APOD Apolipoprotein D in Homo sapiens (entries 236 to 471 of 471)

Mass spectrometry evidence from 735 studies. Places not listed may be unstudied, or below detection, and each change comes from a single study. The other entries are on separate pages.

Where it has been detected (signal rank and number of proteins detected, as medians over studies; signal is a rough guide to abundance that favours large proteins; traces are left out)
- iris [#1400 of 2800 (1 study)]
- naive T cells [#1900 of 5400 (1 study)]
- mesenchymal stem cells [#2200 of 6900 (2 studies, 1100 to 3300)]
- premotor cortex [#1600 of 3700 (1 study)]
- iPSC-derived dopaminergic neurons [#2500 of 8800 (1 study)]
- exocrine pancreas [#2200 of 6700 (1 study)]
- pancreatic tumor epithelium [#1500 of 3200 (1 study)]
- tumor [#2200 of 6200 (1 study)]
- ovarian carcinoma [#1800 of 4400 (1 study)]
- monocytes [#1400 of 2600 (2 studies, 1400 to 1500)]
- colon goblet cells [#2300 of 6800 (1 study)]
- prostate cancer cells [#1200 of 2000 (1 study)]
- HUVEC [#2100 of 5400 (2 studies, 280 to 3900)]
- pancreatic duct-like organoids [#1900 of 4200 (1 study)]
- right atrial appendage [#1800 of 3900 (1 study)]
- jejunal mucosa [#2300 of 6400 (1 study)]
- adrenal medulla [#1400 of 2400 (1 study)]
- B cells [#1300 of 2000 (1 study)]
- bone marrow plasma cells [#2100 of 4900 (2 studies, 2000 to 2200)]
- paraganglioma [#1700 of 3500 (1 study)]
- peripheral blood mononuclear cells [#2300 of 5900 (2 studies, 1400 to 3200)]
- dental plaque (microbial community with Homo sapiens) [#1500 of 2500 (1 study)]
- pancreas [#2400 of 6200 (3 studies, 1300 to 2700)]
- entorhinal cortex [#2200 of 4800 (1 study)]
- epidermis of skin equivalent [#1900 of 3700 (1 study)]
- colon mucosa [#2000 of 4200 (3 studies, 1300 to 2700)]
- placental villi [#1800 of 3200 (1 study)]
- CA1 region of hippocampus [#2400 of 5300 (1 study)]
- MFM223 and MDA-MB-231 cells [#2700 of 6900 (1 study)]
- imBMEP-A cells [#1900 of 3500 (1 study)]
- exocrine pancreas parenchyma [#1600 of 2500 (1 study)]
- 1321N1 cells [#3400 of 11000 (1 study)]
- hepatocyte spheroids [#1900 of 3400 (2 studies, 1800 to 2100)]
- platelets [#2000 of 3500 (2 studies, 1900 to 2200)]
- MDA-MB-415 cells [#2200 of 4000 (1 study)]
- neutrophils [#2500 of 5000 (1 study)]
- cortical organoids [#2400 of 4900 (1 study)]
- Caco-2 cells (Homo sapiens with Severe acute respiratory syndrome coronavirus 2) [#2500 of 4900 (2 studies, 2100 to 2900)]
- AML cells [#2800 of 6000 (1 study)]
- adipose tissue mast cells [#2000 of 3000 (1 study)]
- liver spheroids [#2900 of 5900 (1 study)]
- pancreatic islets [#2800 of 5200 (2 studies, 1400 to 4200)]
- perirhinal cortex [#2700 of 4900 (1 study)]
- Burkitt lymphoma tumor [#2700 of 4900 (1 study)]
- jejunal enterocytes [#3000 of 6200 (1 study)]
- macrophages [#2500 of 3900 (1 study)]
- colon organoids [#3400 of 7500 (1 study)]
- leukemic stem/progenitor cells [#3600 of 7800 (1 study)]
- WM239A cells [#3400 of 7200 (1 study)]
- LS1034 cells [#3600 of 7900 (1 study)]
- testis [#3100 of 5700 (1 study)]
- oral squamous cell carcinoma [#2800 of 4600 (1 study)]
- gingival fibroblasts (Homo sapiens with Human alphaherpesvirus 1) [#3100 of 5200 (1 study)]
- Caco-2 cells [#2900 of 4500 (1 study)]
- colorectal adenoma [#3400 of 6300 (2 studies, 3300 to 3600)]
- PC-3 cells [#3200 of 5200 (2 studies, 2200 to 4100)]
- iPSC-derived astrocytes (Homo sapiens with JC polyomavirus) [#3900 of 7600 (1 study)]
- MCF7 and T47D cells [#4000 of 7400 (1 study)]
- cultured cancer cells [#4400 of 8300 (1 study)]
- MDA-MB-231 cells [#4100 of 7000 (1 study)]
- hippocampal graft (Homo sapiens with Mus musculus) [#4400 of 7600 (1 study)]
- KM12C cells [#4100 of 6800 (1 study)]
- BT-549 cells [#4400 of 7200 (2 studies, 4200 to 4500)]
- A549 cells [#4700 of 8200 (1 study)]
- mammary xenograft tumor (Homo sapiens with Mus musculus) [#5100 of 8100 (1 study)]
- embryoid bodies [#5600 of 9500 (1 study)]
- prostate cancer organoids [#4900 of 7100 (1 study)]
- endothelial colony forming cells [#5300 of 8300 (1 study)]
- HEK293 cells [#4900 of 7200 (2 studies, 2300 to 7600)]
- iPSC-derived cardiomyocytes [#6100 of 11000 (1 study)]
- cerebral organoids [#5100 of 7800 (1 study)]
- LS180 cells [#6600 of 11000 (1 study)]
- Huh7 cells [#6200 of 9100 (2 studies, 4800 to 7600)]

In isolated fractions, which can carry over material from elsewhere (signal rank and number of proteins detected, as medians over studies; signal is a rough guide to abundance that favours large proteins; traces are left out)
- cerebrospinal fluid, bead-enriched fraction [#4 of 880 (1 study)]
- urine, extracellular vesicles [#12 of 1000 (12 studies, middle half 4 to 48)]
- cerebrospinal fluid, extracellular vesicles [#23 of 1300 (1 study)]
- blood plasma, HDL [#11 of 200 (1 study)]
- MRC-5 cells, extracellular vesicles [#29 of 830 (1 study)]
- blood plasma, perchloric acid-soluble fraction [#31 of 660 (1 study)]
- articular cartilage explants, culture medium [#26 of 460 (1 study)]
- amniotic fluid, extracellular vesicles [#71 of 3400 (3 studies, 50 to 280)]
- blood serum, extracellular vesicles [#36 of 580 (2 studies, 29 to 42)]
- Caco-2 cells, culture medium [#71 of 2200 (1 study)]
- cerebrospinal fluid, depleted of abundant proteins [#48 of 730 (4 studies, 14 to 86)]
- colorectal cancer organoids, culture medium [#120 of 3700 (1 study)]
- HCC4018 cells, culture medium [#76 of 1500 (1 study)]
- ascites, extracellular vesicles [#86 of 1600 (2 studies, 49 to 120)]
- breast adipose tissue, extracellular vesicles [#110 of 2300 (1 study)]
- urine, light chain extract [#32 of 160 (1 study)]
- blood plasma, extracellular vesicles [#70 of 730 (12 studies, middle half 64 to 130)]
- ascites, soluble fraction [#51 of 380 (1 study)]
- blood plasma, depleted of abundant proteins [#64 of 560 (34 studies, middle half 40 to 83)]
- blood serum, extracellular vesicles (Homo sapiens with Mycobacterium tuberculosis) [#53 of 390 (1 study)]
- blood serum, depleted of abundant proteins [#57 of 440 (19 studies, middle half 48 to 82)]
- LN-229 cells, culture medium [#40 of 200 (1 study)]
- white matter, extracellular vesicles [#200 of 3500 (1 study)]
- blood plasma, extracellular vesicles (Homo sapiens with Leishmania infantum) [#59 of 300 (1 study)]
- prefrontal cortex, small extracellular vesicles [#77 of 510 (1 study)]
- CD4+ T cells, cell surface [#73 of 420 (1 study)]
- platelets, secretome [#160 of 1900 (1 study)]
- HBEC34-KT cells, culture medium [#290 of 5000 (1 study)]
- spinal cord, synaptoneurosomes [#300 of 5500 (1 study)]
- brain microvessels, microvessels [#170 of 1600 (1 study)]
- ascites, depleted of abundant proteins [#89 of 420 (1 study)]
- wastewater, soluble fraction (Homo sapiens with Sus scrofa with Gallus gallus with Bos taurus with Rattus norvegicus with Mus musculus) [#120 of 620 (1 study)]
- monocyte-derived macrophages, culture medium [#140 of 930 (1 study)]
- substantia nigra, neuromelanin granules [#210 of 1800 (1 study)]
- adipocytes, extracellular vesicles [#160 of 920 (1 study)]
- brain white matter, myelin [#380 of 4600 (1 study)]
- angular gyrus, sarkosyl-insoluble fraction [#520 of 7500 (1 study)]
- osteochondral explant culture medium, culture medium [#130 of 450 (1 study)]
- carotid atherosclerotic plaque, extracellular vesicles [#190 of 980 (2 studies, 160 to 230)]
- MT-2 cells, extracellular vesicles (Homo sapiens with human T-lymphotropic virus 1) [#150 of 570 (1 study)]
- aortic valve, extracellular vesicles [#200 of 900 (1 study)]
- skin, amyloid fibril extract [#300 of 1900 (1 study)]
- mesenchymal stromal cells, extracellular vesicles [#330 of 2200 (1 study)]
- adipose-derived stem cells, culture medium [#190 of 700 (1 study)]
- A549 cells, late endosomes (Homo sapiens with Influenza A virus) [#620 of 7200 (1 study)]
- kidney tubulointerstitium, cellular fraction [#320 of 2000 (1 study)]
- leukocyte- and platelet-rich fibrin, culture medium [#220 of 900 (1 study)]
- Caco-2 cells, extracellular vesicles [#300 of 1700 (1 study)]
- IMR-90 cells, soluble fraction [#620 of 7100 (1 study)]
- appendix, lysosome-enriched fraction [#340 of 2100 (1 study)]
- lung, soluble fraction [#360 of 2300 (1 study)]
- adipocytes, culture medium [#310 of 1600 (1 study)]
- iPSC-derived cardiomyocytes, culture medium [#310 of 1500 (1 study)]
- cingulate gyrus, sarkosyl-insoluble fraction [#260 of 1100 (1 study)]
- frontal cortex, high-speed pellet [#270 of 1100 (1 study)]
- glioblastoma cells, culture medium [#400 of 2300 (1 study)]
- metastatic melanoma tissue, extracellular vesicles [#670 of 6000 (1 study)]
- glomerulus, cellular fraction [#420 of 2300 (1 study)]
- nasal epithelial cells, mucus [#560 of 4000 (1 study)]
- pancreatic stellate cells, culture medium [#310 of 1100 (1 study)]
- skin, cellular extract [#360 of 1500 (1 study)]
- hippocampus, RIPA buffer extract [#630 of 4200 (1 study)]
- MCF-7 cells, extracellular vesicles [#480 of 2400 (2 studies, 330 to 620)]
- LNCaP cells, extracellular vesicles [#620 of 3800 (1 study)]
- primary NK cells, extracellular vesicles [#440 of 1700 (1 study)]
- brain, sarkosyl-insoluble fraction [#530 of 2500 (1 study)]
- bronchial epithelial cells, mucus [#690 of 4000 (1 study)]
- PLB-985 cells, extracellular vesicles (Homo sapiens with Aspergillus fumigatus) [#440 of 1500 (1 study)]
- bronchoalveolar lavage fluid, depleted of abundant proteins [#500 of 1700 (1 study)]
- liver, RIPA-soluble fraction [#660 of 2200 (1 study)]
- angular gyrus, Sarkosyl-soluble fraction [#950 of 4000 (1 study)]
- cerebral cortex, synaptoneurosomes [#1200 of 5400 (1 study)]
- liver, low-speed pellet [#1100 of 3600 (1 study)]
- cerebral cortex, microvessels [#1700 of 6100 (1 study)]
- A549 cells, early endosomes (Homo sapiens with Influenza A virus) [#2100 of 7400 (1 study)]

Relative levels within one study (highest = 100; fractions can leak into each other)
- prostate cancer cell lines 100, skin cancer cell lines 58, large intestine cancer cell lines 21, thyroid cancer cells 19, down to pleura cancer cell lines 8
- T47D cells 100, MCF7 cells 30, MDA-MB-157 cells 22, SUM149PT cells 13, down to HCC38 cells 10
- hepatocytes 100, Kupffer cells 34, liver sinusoidal endothelial cells 1
- G-361 cells 100, SK-MEL-1 cells 9, SK-MEL-3 cells 4, RPMI-7951 cells 1, down to A375 cells 1
- white adipose tissue 100, stromal vascular fraction 96, adipocytes 25
- SK-MEL-2 cells 100, MCF7 cells 41
- fractions of blood plasma: depleted of abundant proteins 100, whole 33, extracellular vesicles 17

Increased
- extracellular vesicles isolated from human amniotic fluid | term vs second trimester gestation | 3.6x (n=6)
- human ASC/TERT1 adipose-derived mesenchymal stem cells carrying an empty vector | osteogenic induction for 14 days vs growth medium (day 0), mock control cells | 11x (n=3)
- human ASC/TERT1 adipose-derived mesenchymal stem cells carrying a control shRNA vector | osteogenic induction for 14 days vs growth medium (day 0), control shRNA cells | 6.6x (n=3)
- plasma-derived extracellular vesicles from patients with visceral leishmaniasis | 1 month after liposomal amphotericin B treatment vs active disease before treatment | 2x (n=3, technical repeats)
- laser-capture microdissected lobular epithelium and peri-lobular stroma from breast tissue of premenopausal women | ulipristal acetate (12 weeks) vs before treatment | 2x (n=4)
- human Calu-3 lung adenocarcinoma cells | alpha variant SARS-CoV-2 (7 days) vs not infected | 1.4x (n=3)
- colorectal carcinoma tissue vs colorectal adenoma tissue | colorectal cancer vs adenoma | 1.7x (n=30)
- normal human dermal fibroblasts cultured in vitro | conversion into adipocyte-like cells vs non-converted fibroblasts | 3.6x (n=6)
- adipocytes differentiated in culture from stromal vascular fraction cells of human subcutaneous adipose tissue | rosiglitazone vs solvent control | 2.5x (n=7)
- stool from people with a positive fecal immunochemical test | colorectal cancer vs no lesion | 1.6x (n=46)
- human HCT116 cells with auxin-inducible degron-tagged UPF1 | auxin-induced UPF1 depletion (12 h) vs DMSO | 2.8x (n=3)
- human HCT116 cells with auxin-inducible degron-tagged UPF1 | auxin-induced UPF1 depletion (15 h) vs DMSO | 2.8x (n=5)
- human HCT116 cells with auxin-inducible degron-tagged UPF1 | auxin-induced UPF1 depletion (18 h) vs DMSO | 2.8x (n=5)
- human HCT116 cells with auxin-inducible degron-tagged UPF1 | auxin-induced UPF1 depletion (24 h) vs DMSO | 2.8x (n=4)
- 3D spheroids of primary human hepatocytes | serum-free substitute vs fetal bovine serum at seeding, 2 weeks culture | 1.5x (n=4)
- human imBMEP-A immortalized bone marrow erythroid progenitor cells | day 7 vs day 0 of differentiation | 3.8x (n=8)
- infrarenal abdominal aorta tissue from human adults | aneurysm tissue without thrombus vs control aorta | 3x (n=5)
- RIPA-soluble protein fraction of human liver tissue | severe alcohol-related hepatitis vs healthy liver | 2.4x (n=11)
- human LNCaP cells grown in charcoal-stripped serum medium | 10 nM R1881 vs ethanol vehicle | 1.8x (n=3)
- human LNCaP cells | compound T (48 h) vs DMSO | 1.8x (n=3)
- WHO grade I meningioma tumour tissue from patients | formalin-fixed paraffin-embedded vs fresh frozen preservation | 1.7x (n=8)
- human MIA PaCa-2 pancreatic cancer cells | JPH203 vs untreated | 1.7x (n=3)
- human MIA PaCa-2 pancreatic cancer cells | JPH203 plus MK-2206 vs JPH203 alone | 3.3x (n=3)
- human OCI-Ly8 diffuse large B cell lymphoma cells | DOT1L inhibitor vs DMSO | 1.7x (n=4)
- human OCI-Ly8 diffuse large B cell lymphoma cells | DOT1L inhibitor plus EZH2 inhibitor vs DMSO | 1.6x (n=4)
- formalin-fixed paraffin-embedded pancreas tissue from people | pancreatic ductal adenocarcinoma vs normal | 2.9x (n=9)
- conditioned medium of human pancreatic stellate cells | crenolanib vs PDGFB | 1.9x (n=3)
- in vitro differentiated human SGBS adipocytes | 10 µM TBBPA vs DMSO (8 days) | 2.1x (n=4)
- human SK-MEL-2 melanoma cells | CDS2 knockout vs control sgRNA | 3.9x (n=4)
- human SW1222 colorectal cancer cells | hypoxia vs normoxia, both at pH 7.4 | quantified only in hypoxia pH 7.4 (n=3)
- urine of people in living kidney transplantation | recipients 4 weeks after transplantation vs donors before transplantation | 2.7x (n=23)
- urine of people in living kidney transplantation | recipients 1 year after transplantation vs donors before transplantation | 3.8x (n=4)
- tissue-engineered human veins | reconditioning with whole blood vs decellularized | 5.1x (n=15)

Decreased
- adrenal gland tissue from children | adrenocortical tumour vs normal adrenal tissue | 2x (n=32)
- primary B cells isolated from human peripheral blood and cultured | EBV infection (2 days) vs uninfected | 2.2x (n=3)
- primary B cells isolated from human peripheral blood and cultured | EBV infection (4 days) vs uninfected | 5.5x (n=3)
- primary B cells isolated from human peripheral blood and cultured | EBV infection (14 days) vs uninfected | 9.9x (n=3)
- primary B cells isolated from human peripheral blood and cultured | EBV infection (28 days) vs uninfected | 8.5x (n=3)
- circulating extracellular vesicles from blood plasma of preterm neonates vs circulating extracellular vesicles from blood plasma of term neonates | preterm vs term birth, on day 1 of life | 2.3x (n=5)
- blood plasma of adult humans | subacute spinal cord injury vs uninjured | 1.7x (n=15)
- serum of patients undergoing elective major surgery | end of surgery vs before surgery | 1.5x (n=20)
- serum extracellular vesicles from healthy adult volunteers in a TB risk study | prevalent TB vs controls | 1.5x (n=16)
- extracellular vesicles isolated from human serum | prevalent tuberculosis vs controls | 1.5x (n=16)
- human Caco-2 cells | TNFa-mix vs untreated | 1.8x (n=6)
- chondrocytes freshly isolated from knee cartilage of people with osteoarthritis | high-grade (degraded) vs low-grade (intact) cartilage from the same patients | 1.3x (n=68)
- brain microvessels isolated from post-mortem human cortex | development group (neonates and infants) vs children and adults | 17x (n=10)
- cerebrospinal fluid from human donors | 0.1% blood spike-in vs no blood | 1.5x (n=4)
- cerebrospinal fluid from human patients | subarachnoid hemorrhage vs control | 1.5x (n=4)
- colon tissue from colorectal cancer patients | colorectal cancer tumor vs adjacent normal tissue | 1.5x (n=45)
- embryoid bodies differentiated from human hi12 iPSCs vs human hi12 induced pluripotent stem cells | embryoid bodies vs iPSCs | 3.8x (n=3)
- human hiPSC-derived Ngn2-induced neurons vs human hiPSCs | Ngn2-induced neurons (18 days) vs hiPSCs | 7.4x (n=2)
- human induced pluripotent stem cells 201B7 vs human dermal fibroblasts HDF1388 in culture | iPSC 201B7 vs parental dermal fibroblasts | quantified only in Fibroblasts (n=3)
- adjacent non-tumour kidney tissue from patients with chromophobe renal cell carcinoma | chromophobe renal cell carcinoma tumour vs adjacent healthy kidney tissue | 2x (n=10)
- liver tissue from patients with hepatocellular carcinoma | hepatocellular carcinoma tumor vs adjacent non-tumor tissue | 2.5x (n=124)
- formalin-fixed paraffin-embedded liver tissue from patients with hepatocellular carcinoma | lymphocyte-rich hepatocellular carcinoma vs adjacent normal tissue | 2.3x (n=13)
- immune cell-depleted cell pellets (tumor, hepatocyte and stromal cells) from liver tissue of patients with hepatocellular carcinoma | hepatocellular carcinoma tumor vs adjacent non-tumorous liver | 1.6x (n=29)
- surgically resected lung tissue from lung adenocarcinoma patients | lung adenocarcinoma vs matched adjacent normal lung | 2.4x (n=22)
- in vitro differentiated human SGBS adipocytes | rosiglitazone vs DMSO (8 days) | 1.7x (n=3)
- urine of adult people | CKD stage 5 vs healthy controls | 2.9x (n=6)
- urine of adult people | CKD stage 5 vs CKD stage 1 | 1.9x (n=9)
- urine of human adults | Crohn's disease vs ulcerative colitis | 1.8x (n=50)

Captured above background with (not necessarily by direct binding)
- streptavidin-bead pull-downs from pooled human blood plasma | OxPAPC liposome pull-down vs PAPC liposome pull-down, urea eluate | 4.5x (n=3)
- anti-FLAG pull-downs from human HaCaT keratinocytes expressing FLAG-tagged dengue virus envelope protein | E273T envelope pull-down vs control pull-down | 6.6x (n=3)
- TNF receptor complexes pulled down with TNF from human melanoma cells | biotinylated TNF pulldown vs unlabeled TNF control | 3.1x (n=3)
- primary high-grade serous ovarian cancer cells derived from patient ascites and cultured ex vivo | 3D spheres enriched for cancer stem cells vs adherent 2D culture | 5.4x (n=10)

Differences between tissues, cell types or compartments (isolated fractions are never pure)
- Homo sapiens A549 cells | late vs early endosomes, infected without amphotericin B | 3.8x higher (n=3)
- Homo sapiens extracellular vesicles | adipocyte-fraction EVs vs stromal vascular fraction EVs | 2.2x higher (n=11)
- Homo sapiens | primary adipocytes vs stromal vascular fraction | 3.9x lower (n=7)
- Homo sapiens ascites | EV-rich SEC fraction vs bulk protein SEC fraction | 1.9x lower (n=12)
- archival FFPE triple-negative breast cancer tissue, laser-microdissected cellular neighborhoods | immune-enriched vs tumor-enriched cellular neighborhood | 4.1x higher (n=4)
- Homo sapiens CD4+ T cells | membrane/organelle fraction vs cytosol, resting cells | 2.5x higher (n=3)
- laser-capture microdissected formalin-fixed lung tissue from humans | fibroblastic foci vs IPF alveoli | 4.5x lower (n=12)
- FFPE IDH-wild-type glioblastoma tissue sections | yellow vs red HAVOC partition | 2.2x higher (n=3)
- Homo sapiens | liver sinusoidal endothelial cells vs hepatocytes | 330x lower (n=3)
- Homo sapiens | islets vs exocrine tissue, non-pregnant | 2.2x lower (n=6)
- Homo sapiens | stroma vs tumor epithelium | 3.9x higher (n=15)
- Homo sapiens | PC3 vs 22RV1 cells, both vehicle controls in full medium | 8.3x lower (n=2)
- Homo sapiens prefrontal cortex | large EVs vs small EVs, both from non-demented controls | 7.4x lower (n=3, technical repeats)
- Homo sapiens | red blood cells vs dermal interstitial fluid | 1700x lower (n=5)
- Homo sapiens | type 2 vs type 1 fibres, before training | 2.3x lower (n=4)
- laser-microdissected formalin-fixed post-mortem human brain tissue | white matter vs cortex in control brain | 6.5x higher (n=3)